NLGN3 (Neuroligin 3) in Sus scrofa

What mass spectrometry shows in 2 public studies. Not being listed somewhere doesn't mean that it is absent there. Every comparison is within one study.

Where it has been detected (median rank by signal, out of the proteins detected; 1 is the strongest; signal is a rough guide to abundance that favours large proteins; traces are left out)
- cerebral cortex  no. 2300 of 4600 (1 study)
- caudate nucleus  no. 2500 of 5100 (1 study)
- pituitary gland  no. 3600 of 6400 (1 study)